## KNAT3 – Homeobox protein knotted-1-like 3, Arabidopsis thaliana

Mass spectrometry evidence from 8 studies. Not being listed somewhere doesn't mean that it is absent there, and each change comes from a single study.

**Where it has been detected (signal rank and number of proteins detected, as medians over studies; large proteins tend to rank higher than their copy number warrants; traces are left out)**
  seedling | rank 3100 of 6300 (2 studies, 2400 to 3800)
  leaf | rank 2800 of 4300 (1 study)
  whole plant | rank 4700 of 10000 (1 study)

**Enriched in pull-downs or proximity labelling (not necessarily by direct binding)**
  TRB1-GFP pull-down vs EDS1-GFP background control, in anti-GFP pull-downs from nuclei-enriched extracts of leaves of transgenic Arabidopsis thaliana plants: 2.9-fold (n=3)
  TRB3-GFP pull-down vs EDS1-GFP background control, in anti-GFP pull-downs from nuclei-enriched extracts of leaves of transgenic Arabidopsis thaliana plants: 3.7-fold (n=3)
  GBPL3-TurboID-3HA pull-down vs wild-type control pull-down, in streptavidin pull-downs from biotin-treated 7-day-old Arabidopsis thaliana seedlings: quantified only in GBPL3 bait (n=2)
  RGA-TurboID pull-down vs GFP-TurboID control, in streptavidin pull-downs from Arabidopsis thaliana seedlings expressing RGA-TurboID vs streptavidin pull-downs from Arabidopsis thaliana seedlings expressing GFP-TurboID: 3-fold (n=3)
  CHR4 pull-down vs YFP alone, in GFP-trap pull-downs from nuclei of Arabidopsis thaliana shoot tissue: 28-fold (n=3)